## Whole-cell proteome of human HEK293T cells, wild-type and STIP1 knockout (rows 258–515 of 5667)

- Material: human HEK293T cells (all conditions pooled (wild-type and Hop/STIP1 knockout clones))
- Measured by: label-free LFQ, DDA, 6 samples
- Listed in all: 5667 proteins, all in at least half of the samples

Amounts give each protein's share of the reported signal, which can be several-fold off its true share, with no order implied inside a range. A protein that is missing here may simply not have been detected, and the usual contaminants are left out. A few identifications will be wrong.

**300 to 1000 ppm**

| Gene | Accession | Name |
| --- | --- | --- |
| ABCE1 | P61221 | ATP-binding cassette sub-family E member 1 |
| ACADM | P11310 | Medium-chain specific acyl-CoA dehydrogenase, mitochondrial |
| ACAT2 | Q9BWD1 | Acetyl-CoA acetyltransferase, cytosolic |
| ACIN1 | Q9UKV3 | Apoptotic chromatin condensation inducer in the nucleus |
| ACTR3 | P61158 | Actin-related protein 3 |
| ADAR | P55265 | Double-stranded RNA-specific adenosine deaminase |
| AHCY | P23526 | Adenosylhomocysteinase |
| AHNAK | Q09666 | Neuroblast differentiation-associated protein AHNAK |
| AHSA1 | O95433 | Activator of 90 kDa heat shock protein ATPase homolog 1 |
| AIFM1 | O95831 | Apoptosis-inducing factor 1, mitochondrial |
| AIMP1 | Q12904 | Aminoacyl tRNA synthase complex-interacting multifunctional protein 1 |
| AKAP12 | Q02952 | A-kinase anchor protein 12 |
| ALDH1B1 | P30837 | Aldehyde dehydrogenase X, mitochondrial |
| ALDH2 | P05091 | Aldehyde dehydrogenase, mitochondrial |
| ANP32A | P39687 | Acidic leucine-rich nuclear phosphoprotein 32 family member A |
| ANP32B | Q92688 | Acidic leucine-rich nuclear phosphoprotein 32 family member B |
| ANXA2/ANXA2P2 | P07355 | Annexin A2 |
| ANXA5 | P08758 | Annexin A5 |
| ANXA6 | P08133 | Annexin A6 |
| API5 | Q9BZZ5 | Apoptosis inhibitor 5 |
| ARHGDIA | P52565 | Rho GDP-dissociation inhibitor 1 |
| ASNS | P08243 | Asparagine synthetase [glutamine-hydrolyzing] |
| ATP1B3 | P54709 | Sodium/potassium-transporting ATPase subunit beta-3 |
| ATP2A2 | P16615 | Sarcoplasmic/endoplasmic reticulum calcium ATPase 2 |
| ATP5PD | O75947 | ATP synthase peripheral stalk subunit d, mitochondrial |
| ATP5PO | P48047 | ATP synthase peripheral stalk subunit OSCP, mitochondrial |
| B4DLN1 | B4DLN1 | Mitochondrial dicarboxylate carrier |
| BAZ1B | Q9UIG0 | Tyrosine-protein kinase BAZ1B |
| BCAP31 | P51572 | B-cell receptor-associated protein 31 |
| BCLAF1 | Q9NYF8 | Bcl-2-associated transcription factor 1 |
| BSG | P35613 | Basigin |
| BTF3 | P20290 | Transcription factor BTF3 |
| CA2 | P00918 | Carbonic anhydrase 2 |
| CACYBP | Q9HB71 | Calcyclin-binding protein |
| CAD | P27708 | Multifunctional protein CAD |
| CAND1 | Q86VP6 | Cullin-associated NEDD8-dissociated protein 1 |
| CAP1 | Q01518 | Adenylyl cyclase-associated protein 1 |
| CAPZA1 | P52907 | F-actin-capping protein subunit alpha-1 |
| CBR1 | P16152 | Carbonyl reductase [NADPH] 1 |
| CBS | P35520 | Cystathionine beta-synthase |
| CBX3 | Q13185 | Chromobox protein homolog 3 |
| CDC37 | Q16543 | Hsp90 co-chaperone Cdc37 |
| CDC5L | Q99459 | Cell division cycle 5-like protein |
| CHD4 | Q14839 | Chromodomain-helicase-DNA-binding protein 4 |
| CKAP5 | Q14008 | Cytoskeleton-associated protein 5 |
| CKMT1A | P12532 | Creatine kinase U-type, mitochondrial |
| CLIC1 | O00299 | Chloride intracellular channel protein 1 |
| CNBP | P62633 | CCHC-type zinc finger nucleic acid binding protein |
| COPA | P53621 | Coatomer subunit alpha |
| COPB1 | P53618 | Coatomer subunit beta |
| COX5A | P20674 | Cytochrome c oxidase subunit 5A, mitochondrial |
| CS | O75390 | Citrate synthase, mitochondrial |
| CTNNA1 | P35221 | Catenin alpha-1 |
| CTSD | P07339 | Cathepsin D |
| DARS1 | P14868 | Aspartate--tRNA ligase, cytoplasmic |
| DBN1 | Q16643 | Drebrin |
| DDB1 | Q16531 | DNA damage-binding protein 1 |
| DDX1 | Q92499 | ATP-dependent RNA helicase DDX1 |
| DDX3X | O00571 | ATP-dependent RNA helicase DDX3X |
| DEK | P35659 | Protein DEK |
| DHX15 | O43143 | ATP-dependent RNA helicase DHX15 |
| DHX30 | Q7L2E3 | ATP-dependent RNA helicase DHX30 |
| DKC1 | O60832 | H/ACA ribonucleoprotein complex subunit DKC1 |
| DLD | P09622 | Dihydrolipoyl dehydrogenase, mitochondrial |
| DNAJA1 | P31689 | DnaJ homolog subfamily A member 1 |
| ECHS1 | P30084 | Enoyl-CoA hydratase, mitochondrial |
| EIF2S3/EIF2S3B | P41091 | Eukaryotic translation initiation factor 2 subunit 3 |
| EIF3B | P55884 | Eukaryotic translation initiation factor 3 subunit B |
| EIF3C/EIF3CL | Q99613 | Eukaryotic translation initiation factor 3 subunit C |
| EIF4H | Q15056 | Eukaryotic translation initiation factor 4H |
| EIF5B | O60841 | Eukaryotic translation initiation factor 5B |
| ELAVL1 | Q15717 | ELAV-like protein 1 |
| ENAH | Q8N8S7 | Protein enabled homolog |
| EPB41L2 | O43491 | Band 4.1-like protein 2 |
| ERH | P84090 | Enhancer of rudimentary homolog |
| ERP29 | P30040 | Endoplasmic reticulum resident protein 29 |
| ETFB | P38117 | Electron transfer flavoprotein subunit beta |
| EZR | P15311 | Ezrin |
| FBL | P22087 | rRNA 2'-O-methyltransferase fibrillarin |
| FEN1 | P39748 | Flap endonuclease 1 |
| FH | P07954 | Fumarate hydratase, mitochondrial |
| FHL1 | Q5JXI8 | Four and a half LIM domains protein 1 |
| FKBP3 | Q00688 | Peptidyl-prolyl cis-trans isomerase FKBP3 |
| FKBP4 | Q02790 | Peptidyl-prolyl cis-trans isomerase FKBP4 |
| FUBP1 | Q96AE4 | Far upstream element-binding protein 1 |
| FUBP3 | Q96I24 | Far upstream element-binding protein 3 |
| GARS1 | P41250 | Glycine--tRNA ligase |
| GCN1 | Q92616 | Stalled ribosome sensor GCN1 |
| GLUD1/GLUD2 | P00367 | Glutamate dehydrogenase 1, mitochondrial |
| GMPS | P49915 | GMP synthase [glutamine-hydrolyzing] |
| GNB1 | P62873 | Guanine nucleotide-binding protein G(I)/G(S)/G(T) subunit beta-1 |
| GNL3 | Q9BVP2 | Guanine nucleotide-binding protein-like 3 |
| GRPEL1 | Q9HAV7 | GrpE protein homolog 1, mitochondrial |
| H1-2 | P16403 | Histone H1.2 |
| H2AZ2/H2AZ1 | Q71UI9 | Histone H2A.V |
| HADHB | P55084 | Trifunctional enzyme subunit beta, mitochondrial |
| HCFC1 | A6NEM2 | Host cell factor 1 |
| HDLBP | Q00341 | Vigilin |
| HEATR1 | Q9H583 | HEAT repeat-containing protein 1 |
| HMGB2 | P26583 | High mobility group protein B2 |
| HMGN1 | P05114 | Non-histone chromosomal protein HMG-14 |
| HNRNPA0 | Q13151 | Heterogeneous nuclear ribonucleoprotein A0 |
| HNRNPAB | Q99729 | Heterogeneous nuclear ribonucleoprotein A/B |
| HNRNPDL | O14979 | Heterogeneous nuclear ribonucleoprotein D-like |
| HNRNPF | P52597 | Heterogeneous nuclear ribonucleoprotein F |
| HNRNPH2 | P55795 | Heterogeneous nuclear ribonucleoprotein H2 |
| HNRNPH3 | P31942 | Heterogeneous nuclear ribonucleoprotein H3 |
| HPRT1 | P00492 | Hypoxanthine-guanine phosphoribosyltransferase |
| HSD17B4 | P51659 | Peroxisomal multifunctional enzyme type 2 |
| HSPA4L | O95757 | Heat shock 70 kDa protein 4L |
| HSPE1-MOB4 | S4R3N1 | 10 kDa heat shock protein, mitochondrial |
| HUWE1 | Q7Z6Z7 | E3 ubiquitin-protein ligase HUWE1 |
| HYOU1 | Q9Y4L1 | Hypoxia up-regulated protein 1 |
| IARS2 | Q9NSE4 | Isoleucine--tRNA ligase, mitochondrial |
| IPO4 | Q8TEX9 | Importin-4 |
| IQGAP1 | P46940 | Ras GTPase-activating-like protein IQGAP1 |
| IRS4 | O14654 | Insulin receptor substrate 4 |
| KARS1 | Q15046 | Lysine--tRNA ligase |
| KIF5B | P33176 | Kinesin-1 heavy chain |
| KTN1 | Q86UP2 | Kinectin |
| LAP3 | P28838 | Cytosol aminopeptidase |
| LETM1 | O95202 | Mitochondrial proton/calcium exchanger protein |
| LMNA | P02545 | Prelamin-A/C |
| LMNB2 | Q03252 | Lamin-B2 |
| LONP1 | P36776 | Lon protease homolog, mitochondrial |
| MAP4 | P27816 | Microtubule-associated protein 4 |
| MAPRE1 | Q15691 | Microtubule-associated protein RP/EB family member 1 |
| MARCKS | P29966 | Myristoylated alanine-rich C-kinase substrate |
| MARS1 | P56192 | Methionine--tRNA ligase, cytoplasmic |
| MCM2 | P49736 | DNA replication licensing factor MCM2 |
| MCM5 | P33992 | DNA replication licensing factor MCM5 |
| MCM6 | Q14566 | DNA replication licensing factor MCM6 |
| MCM7 | P33993 | DNA replication licensing factor MCM7 |
| MDC1 | Q14676 | Mediator of DNA damage checkpoint protein 1 |
| MDH1 | P40925 | Malate dehydrogenase, cytoplasmic |
| MKI67 | P46013 | Proliferation marker protein Ki-67 |
| MSN | P26038 | Moesin |
| MYL6 | P60660 | Myosin light polypeptide 6 |
| NAT10 | Q9H0A0 | RNA cytidine acetyltransferase |
| NDUFS1 | P28331 | NADH-ubiquinone oxidoreductase 75 kDa subunit, mitochondrial |
| NOP2 | P46087 | 28S rRNA (cytosine(4447)-C(5))-methyltransferase |
| NOP58 | Q9Y2X3 | Nucleolar protein 58 |
| NPEPPS | P55786 | Puromycin-sensitive aminopeptidase |
| NPM3 | O75607 | Nucleoplasmin-3 |
| NSUN2 | Q08J23 | RNA cytosine C(5)-methyltransferase NSUN2 |
| NUDC | Q9Y266 | Nuclear migration protein nudC |
| NUP153 | P49790 | Nuclear pore complex protein Nup153 |
| NUP93 | Q8N1F7 | Nuclear pore complex protein Nup93 |
| OAT | P04181 | Ornithine aminotransferase, mitochondrial |
| OLA1 | Q9NTK5 | Obg-like ATPase 1 |
| PCMT1 | P22061 | Protein-L-isoaspartate(D-aspartate) O-methyltransferase |
| PDCD11 | Q14690 | Protein RRP5 homolog |
| PDCD6IP | Q8WUM4 | Programmed cell death 6-interacting protein |
| PDHB | P11177 | Pyruvate dehydrogenase E1 component subunit beta, mitochondrial |
| PEBP1 | P30086 | Phosphatidylethanolamine-binding protein 1 |
| PFAS | O15067 | Phosphoribosylformylglycinamidine synthase |
| PGD | P52209 | 6-phosphogluconate dehydrogenase, decarboxylating |
| PGRMC1 | O00264 | Membrane-associated progesterone receptor component 1 |
| PHB2 | Q99623 | Prohibitin-2 |
| PITRM1 | Q5JRX3 | Presequence protease, mitochondrial |
| PLEC | Q15149 | Plectin |
| PPP1CA | P62136 | Serine/threonine-protein phosphatase PP1-alpha catalytic subunit |
| PRDX5 | P30044 | Peroxiredoxin-5, mitochondrial |
| PRKCSH | P14314 | Glucosidase 2 subunit beta |
| PSAT1 | Q9Y617 | Phosphoserine aminotransferase |
| PSIP1 | O75475 | PC4 and SFRS1-interacting protein |
| PSMA5 | P28066 | Proteasome subunit alpha type-5 |
| PSMA7 | O14818 | Proteasome subunit alpha type-7 |
| PSMC3 | R4GNH3 | 26S proteasome regulatory subunit 6A |
| PSMC4 | P43686 | 26S proteasome regulatory subunit 6B |
| PSMC6 | P62333 | 26S proteasome regulatory subunit 10B |
| PSMD1 | Q99460 | 26S proteasome non-ATPase regulatory subunit 1 |
| PSMD11 | O00231 | 26S proteasome non-ATPase regulatory subunit 11 |
| PSMD2 | Q13200 | 26S proteasome non-ATPase regulatory subunit 2 |
| PTGES3 | Q15185 | Prostaglandin E synthase 3 |
| PUF60 | H0YEM1 | Poly(U)-binding-splicing factor PUF60 |
| PYGL | P06737 | Glycogen phosphorylase, liver form |
| QARS1 | P47897 | Glutamine--tRNA ligase |
| RAB7A | P51149 | Ras-related protein Rab-7a |
| RBBP4 | Q09028 | Histone-binding protein RBBP4 |
| RBM39 | Q14498 | RNA-binding protein 39 |
| RBM4 | Q9BWF3 | RNA-binding protein 4 |
| RHOA | P61586 | Transforming protein RhoA |
| RIF1 | Q5UIP0 | Telomere-associated protein RIF1 |
| RPL10 | P27635 | Large ribosomal subunit protein uL16 |
| RPL13 | P26373 | Large ribosomal subunit protein eL13 |
| RPL14 | P50914 | Large ribosomal subunit protein eL14 |
| RPL19 | P84098 | Large ribosomal subunit protein eL19 |
| RPL23 | P62829 | Large ribosomal subunit protein uL14 |
| RPL24 | P83731 | Large ribosomal subunit protein eL24 |
| RPL26 | P61254 | Large ribosomal subunit protein uL24 |
| RPL27 | P61353 | Large ribosomal subunit protein eL27 |
| RPL27A | P46776 | Large ribosomal subunit protein uL15 |
| RPL31 | P62899 | Large ribosomal subunit protein eL31 |
| RPL36 | Q9Y3U8 | Large ribosomal subunit protein eL36 |
| RPL7A | P62424 | Large ribosomal subunit protein eL8 |
| RPL8 | P62917 | Large ribosomal subunit protein uL2 |
| RPL9 | P32969 | Large ribosomal subunit protein uL6 |
| RPN1 | P04843 | Dolichyl-diphosphooligosaccharide--protein glycosyltransferase subunit 1 |
| RPS13 | P62277 | Small ribosomal subunit protein uS15 |
| RPS14 | P62263 | Small ribosomal subunit protein uS11 |
| RPS18 | P62269 | Small ribosomal subunit protein uS13 |
| RPS20 | P60866 | Small ribosomal subunit protein uS10 |
| RPS21 | P63220 | Small ribosomal subunit protein eS21 |
| RPS25 | P62851 | Small ribosomal subunit protein eS25 |
| RPS27 | P42677 | Small ribosomal subunit protein eS27 |
| RPS28 | P62857 | Small ribosomal subunit protein eS28 |
| RPS6 | P62753 | Small ribosomal subunit protein eS6 |
| RPS9 | P46781 | Small ribosomal subunit protein uS4 |
| RRBP1 | Q9P2E9 | Ribosome-binding protein 1 |
| RRP1B | Q14684 | Ribosomal RNA processing protein 1 homolog B |
| RTCB | Q9Y3I0 | RNA-splicing ligase RtcB homolog |
| RUVBL2 | Q9Y230 | RuvB-like 2 |
| SAFB2 | Q14151 | Scaffold attachment factor B2 |
| SDHA | P31040 | Succinate dehydrogenase [ubiquinone] flavoprotein subunit, mitochondrial |
| SERPINH1 | P50454 | Serpin H1 |
| SET | Q01105 | Protein SET |
| SF3B3 | Q15393 | Splicing factor 3B subunit 3 |
| SFXN1 | Q9H9B4 | Sideroflexin-1 |
| SLC16A1 | P53985 | Monocarboxylate transporter 1 |
| SLC3A2 | P08195 | Amino acid transporter heavy chain SLC3A2 |
| SMARCA5 | O60264 | SWI/SNF-related matrix-associated actin-dependent regulator of chromatin subfamily A member 5 |
| SMARCC1 | Q92922 | SWI/SNF complex subunit SMARCC1 |
| SMC1A | Q14683 | Structural maintenance of chromosomes protein 1A |
| SMC3 | Q9UQE7 | Structural maintenance of chromosomes protein 3 |
| SNRNP70 | P08621 | U1 small nuclear ribonucleoprotein 70 kDa |
| SNRPD2 | P62316 | Small nuclear ribonucleoprotein Sm D2 |
| SNU13 | P55769 | NHP2-like protein 1 |
| SOD1 | P00441 | Superoxide dismutase [Cu-Zn] |
| SRRM2 | Q9UQ35 | Serine/arginine repetitive matrix protein 2 |
| SRRT | Q9BXP5 | Serrate RNA effector molecule homolog |
| SRSF6 | Q13247 | Serine/arginine-rich splicing factor 6 |
| SRSF7 | Q16629 | Serine/arginine-rich splicing factor 7 |
| SRSF9 | Q13242 | Serine/arginine-rich splicing factor 9 |
| SSBP1 | Q04837 | Single-stranded DNA-binding protein, mitochondrial |
| STRAP | Q9Y3F4 | Serine-threonine kinase receptor-associated protein |
| SUPT16H | Q9Y5B9 | FACT complex subunit SPT16 |
| TARS1 | P26639 | Threonine--tRNA ligase 1, cytoplasmic |
| TBCA | O75347 | Tubulin-specific chaperone A |
| TCOF1 | Q13428 | Treacle protein |
| TMSB10 | P63313 | Thymosin beta-10 |
| TOMM70 | O94826 | Mitochondrial import receptor subunit TOM70 |
| TOP1 | P11387 | DNA topoisomerase 1 |
| TRMT10C | Q7L0Y3 | tRNA methyltransferase 10 homolog C |
| TTLL12 | Q14166 | Tubulin--tyrosine ligase-like protein 12 |
| TXN | P10599 | Thioredoxin |
| TXNDC5 | Q8NBS9 | Thioredoxin domain-containing protein 5 |
| U2AF1 | Q01081 | Splicing factor U2AF 35 kDa subunit |
| UBAP2L | Q14157 | Ubiquitin-associated protein 2-like |
| UBE2L3 | P68036 | Ubiquitin-conjugating enzyme E2 L3 |
| UBTF | P17480 | Nucleolar transcription factor 1 |
| UPF1 | Q92900 | Regulator of nonsense transcripts 1 |
| VARS1 | P26640 | Valine--tRNA ligase |
| VCL | P18206 | Vinculin |
| XPO1 | O14980 | Exportin-1 |
| YBX1 | P67809 | Y-box-binding protein 1 |
| YBX3 | P16989 | Y-box-binding protein 3 |
| YWHAQ | P27348 | 14-3-3 protein theta |